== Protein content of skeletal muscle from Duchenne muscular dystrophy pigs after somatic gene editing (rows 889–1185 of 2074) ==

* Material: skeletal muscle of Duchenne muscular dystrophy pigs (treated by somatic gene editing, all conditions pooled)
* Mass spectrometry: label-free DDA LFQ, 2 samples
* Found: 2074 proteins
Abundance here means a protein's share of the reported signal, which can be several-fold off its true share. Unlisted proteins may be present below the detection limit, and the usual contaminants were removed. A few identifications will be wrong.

rank	gene_or_accession	description	abundance (ppm)	found_in
889	XP_020940028.1	drebrin isoform X3	20	2/2
890	XP_013848215.2	laminin subunit alpha-4	20	2/2
891	XP_005660263.1	histidine triad nucleotide-binding protein 2, mitochondrial isoform X2	20	2/2
892	XP_020933357.1	cardiomyopathy-associated protein 5 isoform X1	20	2/2
893	CAV1	Caveolin-1	20	2/2
894	XP_020938452.1	dipeptidyl peptidase 3 isoform X3	20	2/2
895	FAU	Ubiquitin-like protein FUBI	20	2/2
896	NP_001231937.1	26S protease regulatory subunit 7	20	2/2
897	NP_001231465.1	thrombospondin-1 precursor	20	2/2
898	XP_005666247.1	protein transport protein Sec23A	20	2/2
899	RDX	Radixin	20	2/2
900	XP_020946854.1	carnitine O-palmitoyltransferase 1, muscle isoform isoform X1	20	2/2
901	UCHL1	Ubiquitin carboxyl-terminal hydrolase isozyme L1	20	2/2
902	XP_020932267.1	activated RNA polymerase II transcriptional coactivator p15	20	2/2
903	NP_001121941.2	ubiquitin-like protein ISG15	20	2/2
904	XP_013844801.1	complement factor I	20	2/2
905	NP_999471.1	peroxisomal multifunctional enzyme type 2	20	2/2
906	NP_001230351.1	ATP-dependent (S)-NAD(P)H-hydrate dehydratase isoform 2	20	2/2
907	XP_003124275.1	26S proteasome non-ATPase regulatory subunit 13	20	2/2
908	XP_020946556.1	protein canopy homolog 2 isoform X1	20	2/2
909	XP_020957740.1	phosphatidylinositol-binding clathrin assembly protein isoform X13	20	2/2
910	NP_001127826.1	actin-related protein 2	20	2/2
911	XP_001928995.1	astrocytic phosphoprotein PEA-15	20	2/2
912	XP_001928377.1	eukaryotic translation initiation factor 3 subunit A	20	2/2
913	XP_020926319.1	laminin subunit beta-2	20	2/2
914	XP_005663224.1	NADH dehydrogenase	20	2/2
915	XP_003128384.1	BAG family molecular chaperone regulator 2 isoform X1	20	2/2
916	XP_020926910.1	lipoma-preferred partner	20	2/2
917	RPN2	Dolichyl-diphosphooligosaccharide--protein glycosyltransferase subunit 2	20	2/2
918	XP_020924272.1	eukaryotic translation initiation factor 4 gamma 1 isoform X17	19	2/2
919	XP_020943085.1	calcineurin subunit B type 1	19	2/2
920	XP_005660930.1	plasma protease C1 inhibitor isoform X1	19	2/2
921	XP_020955928.1	aminoacyl tRNA synthase complex-interacting multifunctional protein 1 isoform X1	19	2/2
922	XP_020946000.1	collagen alpha-1(XXIV) chain	19	1/2
923	NP_001116644.1	glycogen phosphorylase, liver form	19	2/2
924	XP_001928729.1	malectin	19	2/2
925	XP_005657073.1	unconventional myosin-Ic isoform X6	19	2/2
926	NP_001116576.1	cathepsin Z precursor	19	2/2
927	XP_020926223.1	protein TFG isoform X4	19	2/2
928	XP_003123542.1	6-phosphogluconolactonase isoform X1	19	2/2
929	XP_020949905.1	vacuolar protein sorting-associated protein 35	19	2/2
930	ITGB1	Integrin beta-1	19	2/2
931	NP_001231384.1	proteasome subunit beta type-4	19	2/2
932	XP_001924364.2	C-1-tetrahydrofolate synthase, cytoplasmic isoform X1	19	2/2
933	NP_001230831.1	protein phosphatase 1 regulatory subunit 7	19	2/2
934	NP_001230424.1	cytoplasmic dynein 1 intermediate chain 2	18	2/2
935	XP_020944217.1	ethylmalonyl-CoA decarboxylase isoform X1	18	1/2
936	XP_003128033.2	UPF0587 protein C1orf123 homolog	18	2/2
937	XP_020925190.1	coatomer subunit beta	18	2/2
938	NP_001230149.1	lon protease homolog, mitochondrial	18	2/2
939	XP_020925096.1	ras-related protein Rab-7a isoform X2	18	2/2
940	XP_020926218.1	target of Nesh-SH3 isoform X49	18	2/2
941	XP_013854580.1	histone-binding protein RBBP4	18	2/2
942	CACNG1	Voltage-dependent calcium channel gamma-1 subunit	18	2/2
943	XP_020932303.1	threonine--tRNA ligase, cytoplasmic	18	2/2
944	XP_003127042.1	dnaJ homolog subfamily A member 2	18	2/2
945	NP_001161893.1	endophilin-B1	18	2/2
946	CNN1	Calponin-1	18	2/2
947	PSMB7	Proteasome subunit beta type-7	18	2/2
948	NP_001172092.1	enhancer of rudimentary homolog	18	2/2
949	NP_999309.1	peroxiredoxin-5, mitochondrial	18	2/2
950	COPS4	COP9 signalosome complex subunit 4	18	2/2
951	XP_020934146.1	myotrophin isoform X1	18	2/2
952	DHRS4	Dehydrogenase/reductase SDR family member 4	18	2/2
953	XP_020951826.1	small nuclear ribonucleoprotein Sm D1 isoform X2	18	2/2
954	XP_020947713.1	oxysterol-binding protein-related protein 8 isoform X5	18	1/2
955	NP_001155875.1	ubiquitin thioesterase OTUB1	18	2/2
956	XP_005656654.1	integrin-linked protein kinase isoform X2	18	2/2
957	NP_001161112.1	asparagine synthetase	18	2/2
958	XP_020922347.1	60S ribosomal protein L38	18	2/2
959	XP_003132451.1	histone H1x	18	2/2
960	XP_003353965.2	reticulocalbin-1	18	2/2
961	XP_020931513.1	NADH dehydrogenase	18	2/2
962	NP_001138374.1	proteasome subunit beta type-3	18	2/2
963	NP_001182263.1	ELAV-like protein 1	17	2/2
964	XP_003357957.2	protein ADP-ribosylarginine hydrolase-like protein 1 isoform X1	17	2/2
965	XP_020953293.1	heterochromatin protein 1-binding protein 3 isoform X2	17	2/2
966	XP_003126904.2	lysine--tRNA ligase isoform X2	17	2/2
967	XP_003126310.2	extended synaptotagmin-1	17	2/2
968	NP_001131100.1	growth factor receptor-bound protein 2	17	2/2
969	XP_003134854.3	glycine--tRNA ligase	17	2/2
970	XP_003134774.1	leiomodin-2	17	2/2
971	NP_001231183.1	ras-related protein Rab-5C	17	2/2
972	XP_020933972.1	ankyrin-1	17	2/2
973	NP_001231909.1	prefoldin subunit 3	17	2/2
974	XP_020923182.1	bleomycin hydrolase	17	2/2
975	XP_020953926.1	maleylacetoacetate isomerase isoform X3	17	2/2
976	XP_020939239.1	trimeric intracellular cation channel type A	17	2/2
977	XP_003356047.1	protein arginine N-methyltransferase 1 isoform X2	17	2/2
978	XP_020954559.1	alpha-protein kinase 3	17	2/2
979	XP_020952889.1	nephrin	17	1/2
980	XP_003481932.1	basal cell adhesion molecule isoform X1	17	2/2
981	NP_001123450.1	cytochrome b-c1 complex subunit 9	17	2/2
982	SRSF1	Serine/arginine-rich splicing factor 1	17	2/2
983	RPL34	Large ribosomal subunit protein eL34	17	2/2
984	XP_020926990.1	collagen alpha-6(VI) chain	17	2/2
985	XP_020950058.1	latent-transforming growth factor beta-binding protein 4	17	2/2
986	XP_020944848.1	junctophilin-1	17	2/2
987	PRXL2B	Prostamide/prostaglandin F synthase	16	2/2
988	XP_003131937.2	smoothelin-like protein 2 isoform X3	16	2/2
989	NP_001231189.1	arginine--tRNA ligase, cytoplasmic	16	2/2
990	XP_020954233.1	aldehyde dehydrogenase family 1 member A3	16	1/2
991	XP_020945470.1	protein S100-A13 isoform X2	16	2/2
992	XP_020917965.1	olfactomedin-like protein 1	16	2/2
993	NP_001230525.1	KH domain-containing, RNA-binding, signal transduction-associated protein 1	16	2/2
994	XP_020957538.1	heterogeneous nuclear ribonucleoprotein D-like isoform X2	16	2/2
995	XP_020929649.1	angiotensinogen	16	2/2
996	XP_020922076.1	pyrroline-5-carboxylate reductase 1, mitochondrial isoform X3	16	2/2
997	HPRT1	Hypoxanthine-guanine phosphoribosyltransferase	16	2/2
998	ACP1	Low molecular weight phosphotyrosine protein phosphatase	16	2/2
999	NP_001239142.1	delta-1-pyrroline-5-carboxylate dehydrogenase, mitochondrial	16	2/2
1000	XP_020940420.1	S-phase kinase-associated protein 1	16	2/2
1001	XP_003134450.6	charged multivesicular body protein 4b	16	2/2
1002	NP_999100.2	proteasome subunit beta type-8	16	2/2
1003	ATP1A1	Sodium/potassium-transporting ATPase subunit alpha-1	16	2/2
1004	XP_003126763.1	NADH dehydrogenase	16	2/2
1005	XP_005653913.2	septin-9	16	2/2
1006	XP_020943018.1	dynactin subunit 1 isoform X11	16	2/2
1007	SLC25A6	ADP/ATP translocase 3	16	2/2
1008	XP_005672590.1	microtubule-associated protein 1B isoform X2	16	2/2
1009	XP_003126645.3	tubulin alpha-8 chain	16	2/2
1010	XP_003125950.3	calponin-3	16	2/2
1011	XP_003126410.2	cullin-associated NEDD8-dissociated protein 1	16	2/2
1012	XP_020924718.1	sarcolemmal membrane-associated protein isoform X41	16	2/2
1013	NP_001127829.1	actin-related protein 2/3 complex subunit 5	16	2/2
1014	ANKRD1	Ankyrin repeat domain-containing protein 1	16	2/2
1015	XP_003356657.1	protein CutA isoform X2	16	2/2
1016	NP_999504.1	dnaJ homolog subfamily A member 4	16	2/2
1017	XP_013838560.1	small nuclear ribonucleoprotein Sm D3 isoform X1	16	2/2
1018	XP_020924181.1	transforming protein RhoA isoform X1	16	2/2
1019	XP_003353925.2	mitochondrial carrier homolog 2	16	2/2
1020	XP_020949730.1	FH1/FH2 domain-containing protein 1 isoform X2	16	2/2
1021	NP_001026962.1	histone H1.3-like protein	16	1/2
1022	APOA4	Apolipoprotein A-IV	16	2/2
1023	XP_013842153.1	sorting nexin-2 isoform X2	16	2/2
1024	ACADS	Short-chain specific acyl-CoA dehydrogenase, mitochondrial	16	2/2
1025	XP_020922719.1	LIM and SH3 domain protein 1 isoform X1	15	2/2
1026	NP_001186292.1	calcium-binding mitochondrial carrier protein SCaMC-1	15	2/2
1027	XP_020936412.1	rab GDP dissociation inhibitor alpha isoform X2	15	2/2
1028	XP_020930478.1	phenylalanine--tRNA ligase beta subunit isoform X1	15	2/2
1029	NP_001230113.1	hexokinase-1	15	2/2
1030	XP_003122917.2	pyruvate dehydrogenase protein X component, mitochondrial	15	2/2
1031	XP_020955157.1	prostaglandin reductase 2 isoform X2	15	2/2
1032	NP_001231575.1	NADH dehydrogenase	15	2/2
1033	XP_013850523.2	alpha-aminoadipic semialdehyde dehydrogenase	15	2/2
1034	XP_020923926.1	inter-alpha-trypsin inhibitor heavy chain H3 isoform X3	15	2/2
1035	XP_020935071.1	RNA-binding motif protein, X chromosome isoform X1	15	2/2
1036	XP_001925971.4	plastin-3	15	2/2
1037	XP_003357977.2	fascin-2	15	1/2
1038	XP_020937324.1	eukaryotic translation initiation factor 5	15	2/2
1039	DSTN	Destrin	15	2/2
1040	XP_020944172.1	capZ-interacting protein isoform X1	15	2/2
1041	XP_013834519.2	importin-7 isoform X1	15	2/2
1042	NP_001231300.1	peptidyl-prolyl cis-trans isomerase NIMA-interacting 1	15	2/2
1043	XP_020921568.1	collagen alpha-2(IV) chain	15	2/2
1044	NP_001106165.1	heterogeneous nuclear ribonucleoprotein A/B	15	2/2
1045	XP_020930538.1	striated muscle preferentially expressed protein kinase	15	2/2
1046	XP_003355612.1	serine-threonine kinase receptor-associated protein	15	2/2
1047	XP_020928882.1	CDGSH iron-sulfur domain-containing protein 1	15	2/2
1048	XP_020934645.1	chromobox protein homolog 3 isoform X2	15	2/2
1049	XP_020932171.1	xin actin-binding repeat-containing protein 2 isoform X1	15	2/2
1050	XP_003130369.3	calcyclin-binding protein isoform X1	15	2/2
1051	XP_020951476.1	tyrosine--tRNA ligase, cytoplasmic isoform X2	15	2/2
1052	PPP1R14B	Protein phosphatase 1 regulatory subunit 14B	15	2/2
1053	NP_001231072.1	sorcin isoform 2	15	2/2
1054	Q69DK8	Complement C1s subcomponent	15	2/2
1055	RAB11A	Ras-related protein Rab-11A	15	2/2
1056	XP_003133256.3	serine protease HTRA1	15	2/2
1057	XP_005661078.1	caprin-1	15	2/2
1058	XP_020940899.1	rho GTPase-activating protein 1 isoform X2	15	2/2
1059	XP_003123372.1		15	2/2
1060	IFI30	Gamma-interferon-inducible-lysosomal thiol reductase	15	2/2
1061	XP_003124018.1	heterogeneous nuclear ribonucleoprotein A0	15	2/2
1062	XP_020941922.1	mitochondrial fission 1 protein	15	2/2
1063	DDOST	Dolichyl-diphosphooligosaccharide--protein glycosyltransferase 48 kDa subunit	15	2/2
1064	XP_013845657.1	small glutamine-rich tetratricopeptide repeat-containing protein alpha isoform X1	15	2/2
1065	XP_005669190.1	myb-binding protein 1A isoform X2	15	2/2
1066	XP_020920163.1	voltage-dependent L-type calcium channel subunit alpha-1S	14	2/2
1067	XP_020949443.1	probable D-lactate dehydrogenase, mitochondrial	14	2/2
1068	XP_003123584.1	coatomer subunit epsilon	14	2/2
1069	XP_020922632.1	membrane primary amine oxidase	14	2/2
1070	XP_020932208.1	ras GTPase-activating protein-binding protein 1 isoform X1	14	2/2
1071	NP_001231880.1	leucine-rich repeat-containing protein 59	14	2/2
1072	XP_020940527.1	proline-rich basic protein 1	14	2/2
1073	NP_001230627.1	1,2-dihydroxy-3-keto-5-methylthiopentene dioxygenase	14	2/2
1074	XP_020948343.1	myosin-binding protein C, slow-type isoform X8	14	1/2
1075	XP_005654813.1	glucosidase 2 subunit beta isoform X1	14	2/2
1076	XP_020925039.1	transmembrane protein 43	14	2/2
1077	XP_003131557.1	60S ribosomal protein L19	14	2/2
1078	XP_005659544.1	asparagine--tRNA ligase, cytoplasmic isoform X1	14	2/2
1079	XP_020939442.1	eukaryotic translation initiation factor 3 subunit G	14	2/2
1080	ATP6V1A	V-type proton ATPase catalytic subunit A	14	2/2
1081	XP_003131544.1	26S proteasome non-ATPase regulatory subunit 3	14	2/2
1082	XP_001929666.1	kelch-like protein 31	14	2/2
1083	XP_001927358.1	prefoldin subunit 2	14	2/2
1084	XP_020953871.1	cytosolic 10-formyltetrahydrofolate dehydrogenase isoform X1	14	1/2
1085	XP_005670809.2	coronin-1C	14	2/2
1086	PROC	Vitamin K-dependent protein C	14	2/2
1087	XP_020922060.1	L-xylulose reductase	14	2/2
1088	NP_001231212.1	complement C1q subcomponent subunit B precursor	14	2/2
1089	XP_020938415.1	coronin-1B	14	2/2
1090	XP_020943263.1	serine/arginine-rich splicing factor 7 isoform X6	14	2/2
1091	XP_005652497.1	serum deprivation-response protein	14	2/2
1092	XP_020944849.1	elongin-C	14	2/2
1093	XP_020934043.1	core histone macro-H2A.1 isoform X4	14	2/2
1094	NP_001231313.1	alpha-soluble NSF attachment protein	14	2/2
1095	XP_020927197.1	collagen alpha-1(XVIII) chain isoform X9	14	2/2
1096	XP_001926746.1	transmembrane emp24 domain-containing protein 10	14	2/2
1097	XP_020931905.1	60S ribosomal protein L37a isoform X2	14	2/2
1098	ITGB1BP2	Integrin beta-1-binding protein 2	14	2/2
1099	XP_020918085.1	nuclear mitotic apparatus protein 1 isoform X2	14	2/2
1100	NP_001231288.1	tripartite motif-containing protein 54	14	2/2
1101	XP_020947488.1	SH3 and cysteine-rich domain-containing protein 3 isoform X1	14	2/2
1102	NP_001302733.1	splicing factor U2AF 65 kDa subunit	14	2/2
1103	NP_001131101.1	endoplasmic reticulum resident protein 44 precursor	13	2/2
1104	XP_020943678.1	mitogen-activated protein kinase 3	13	2/2
1105	XP_020949263.1	quinone oxidoreductase isoform X1	13	2/2
1106	NP_001138314.1	NADH dehydrogenase	13	2/2
1107	XP_003132080.1	fatty aldehyde dehydrogenase isoform X2	13	2/2
1108	VAPB	Vesicle-associated membrane protein-associated protein B	13	2/2
1109	XP_003357366.1	coatomer subunit delta	13	2/2
1110	XP_005652622.1	prefoldin subunit 5	13	2/2
1111	XP_003353244.2	costars family protein ABRACL	13	2/2
1112	NP_999319.2	thioredoxin reductase 1, cytoplasmic	13	2/2
1113	XP_020950538.1	40S ribosomal protein S9	13	2/2
1114	XP_020939024.1	cartilage intermediate layer protein 1 isoform X1	13	2/2
1115	XP_020918538.1	platelet-activating factor acetylhydrolase IB subunit beta	13	2/2
1116	XP_001925038.3	myelin protein P0	13	1/2
1117	XP_020919791.1	GTP:AMP phosphotransferase AK3, mitochondrial isoform X2	13	2/2
1118	XP_003480823.2	NADH dehydrogenase	13	2/2
1119	XP_020922630.1	putative protein PTGES3L isoform X2	13	2/2
1120	XP_003354039.2	lamin-B2	13	2/2
1121	NP_001231853.1	NADH dehydrogenase	13	2/2
1122	XP_005663276.2	spectrin alpha chain, erythrocytic 1	13	1/2
1123	XP_020926787.1	surfeit locus protein 4	13	2/2
1124	APEH	Acylamino-acid-releasing enzyme	13	2/2
1125	XP_005652934.1	UV excision repair protein RAD23 homolog A isoform X2	13	2/2
1126	NP_001230486.1	D-dopachrome decarboxylase	13	2/2
1127	XP_020950674.1	60S ribosomal protein L28 isoform X1	13	2/2
1128	OXSR1	Serine/threonine-protein kinase OSR1	13	2/2
1129	XP_020925101.1	ruvB-like 1 isoform X1	13	2/2
1130	XP_003126003.3	fibulin-1 isoform X1	13	2/2
1131	NP_001230582.1	small nuclear ribonucleoprotein Sm D2	13	2/2
1132	NP_001229989.1	ras-related protein Rab-10	12	2/2
1133	XP_020937162.1	protein AHNAK2	12	2/2
1134	NP_001230456.1	peptidase inhibitor 16 precursor	12	2/2
1135	XP_020956615.1	actin-binding LIM protein 2	12	2/2
1136	XP_003354038.1	mitochondrial import inner membrane translocase subunit Tim13	12	2/2
1137	XP_020937309.1	cysteine-rich protein 1	12	2/2
1138	XP_003123394.3	methylthioribose-1-phosphate isomerase	12	2/2
1139	XP_001924480.2	proteasome subunit beta type-5	12	2/2
1140	XP_001926739.2	ras-related protein Rab-2A	12	2/2
1141	XP_020936361.1	SH3 domain-binding glutamic acid-rich-like protein isoform X2	12	2/2
1142	NP_001231417.1	nucleobindin-1 precursor	12	2/2
1143	PPP2R2A	Serine/threonine-protein phosphatase 2A 55 kDa regulatory subunit B alpha isoform	12	2/2
1144	NP_001231553.1	eukaryotic translation initiation factor 3 subunit I	12	2/2
1145	XP_020950699.1	isochorismatase domain-containing protein 2 isoform X1	12	2/2
1146	HK2	Hexokinase-2	12	2/2
1147	NP_998930.1	sulfotransferase 1A3	12	2/2
1148	XP_020957402.1	rap1 GTPase-GDP dissociation stimulator 1 isoform X4	12	2/2
1149	NP_001161122.1	S-adenosylmethionine synthase	12	2/2
1150	XP_020951579.1	proteasome subunit beta type-2	12	2/2
1151	XP_003359859.2	transportin-1 isoform X2	12	2/2
1152	XP_020927370.1	protein-cysteine N-palmitoyltransferase HHAT-like protein isoform X3	12	2/2
1153	XP_020948755.1	tubulin--tyrosine ligase-like protein 12	12	2/2
1154	PGM3	Phosphoacetylglucosamine mutase	12	2/2
1155	NP_001231490.1	histamine N-methyltransferase	12	2/2
1156	FITM1	Fat storage-inducing transmembrane protein 1	12	2/2
1157	NP_001106907.1	alpha-2-macroglobulin receptor-associated protein precursor	12	2/2
1158	XP_003361781.2	coactosin-like protein	12	2/2
1159	XP_013834908.1	probable ATP-dependent RNA helicase DDX6 isoform X1	12	2/2
1160	XP_003357020.1	afamin isoform X1	12	2/2
1161	APOC3	Apolipoprotein C-III	12	2/2
1162	XP_020933264.1	tumor protein D54 isoform X4	12	2/2
1163	XP_003128059.3	UMP-CMP kinase	12	2/2
1164	XP_003483474.1	vacuolar protein sorting-associated protein 29 isoform X2	12	2/2
1165	XP_020925744.1	protein phosphatase inhibitor 2	12	2/2
1166	NP_001231485.1	aminoacyl tRNA synthase complex-interacting multifunctional protein 2 isoform 1	12	2/2
1167	XP_020943699.1	eukaryotic translation initiation factor 3 subunit C	12	2/2
1168	MYL9	Myosin regulatory light polypeptide 9	12	1/2
1169	NAXE	NAD(P)H-hydrate epimerase	12	2/2
1170	XP_020920924.1	ubiquitin-fold modifier 1 isoform X2	12	2/2
1171	XP_020956533.1	C-terminal-binding protein 1 isoform X5	12	2/2
1172	NP_001172109.1	prefoldin subunit 6	12	2/2
1173	XP_020950991.1	TAR DNA-binding protein 43	12	2/2
1174	XP_020920166.1	immunoglobulin-like and fibronectin type III domain-containing protein 1	12	1/2
1175	XP_003133809.1	COP9 signalosome complex subunit 8	12	2/2
1176	XP_005660847.1	UBX domain-containing protein 1	12	2/2
1177	XP_005661932.1	28 kDa heat- and acid-stable phosphoprotein	12	2/2
1178	SAR1A	Small COPII coat GTPase SAR1A	12	2/2
1179	PTGDS	Prostaglandin-H2 D-isomerase	12	2/2
1180	XP_003360563.5	glucose-6-phosphate 1-dehydrogenase isoform X2	12	2/2
1181	XP_003131925.1	thioredoxin domain-containing protein 17	12	2/2
1182	XP_020923800.1	C-type mannose receptor 2	12	2/2
1183	EIF4A3	Eukaryotic initiation factor 4A-III	12	2/2
1184	XP_003134070.2	28S ribosomal protein S36, mitochondrial	12	2/2
1185	XP_001925937.3	26S proteasome non-ATPase regulatory subunit 1	12	2/2